**Sus scrofa RAB8A, Uncharacterized protein**

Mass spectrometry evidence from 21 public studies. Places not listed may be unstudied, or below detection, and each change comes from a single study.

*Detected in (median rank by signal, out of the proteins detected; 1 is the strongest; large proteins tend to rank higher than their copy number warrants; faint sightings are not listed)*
cecum; rank 610 of 3500 (1 study)
proximal colon; rank 650 of 3500 (1 study)
stomach pylorus; rank 720 of 3000 (1 study)
distal colon; rank 860 of 3200 (1 study)
jejunum; rank 940 of 3500 (1 study)
pancreas; rank 1300 of 6500 (2 studies, 1100 to 1500)
pancreatic ductal organoids; rank 1600 of 8300 (1 study)
lung; rank 1300 of 6100 (1 study)
granulosa cells; rank 1100 of 3700 (2 studies, 840 to 1300)
duodenum; rank 1100 of 3500 (1 study)
kidney; rank 1100 of 3300 (1 study)
anterior pituitary cells; rank 1600 of 6400 (1 study)
sperm; rank 790 of 1500 (2 studies, 690 to 890)
sperm; rank 890 of 1700 (1 study)
liver; rank 1800 of 5600 (1 study)
airway leukocytes; rank 1400 of 2400 (1 study)
left atrium; rank 2100 of 5200 (1 study)
right atrium; rank 2100 of 5200 (1 study)
peripheral blood mononuclear cells; rank 1600 of 2800 (1 study)
stomach fundus; rank 1400 of 2400 (1 study)
left ventricle; rank 2100 of 5000 (1 study)
caudate nucleus; rank 2200 of 5100 (1 study)
right ventricle; rank 2300 of 5000 (1 study)
lung; rank 2400 of 4600 (1 study)
cerebral cortex; rank 2600 of 4600 (1 study)
endometrium; rank 3300 of 5100 (1 study)

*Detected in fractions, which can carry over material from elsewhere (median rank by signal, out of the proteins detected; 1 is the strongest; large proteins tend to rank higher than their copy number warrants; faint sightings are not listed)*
gastric parietal cells, tubulovesicles; rank 200 of 2400 (1 study)
gastric parietal cells, stimulation-associated vesicles; rank 360 of 2400 (1 study)
seminal plasma, extracellular vesicles; rank 450 of 1800 (1 study)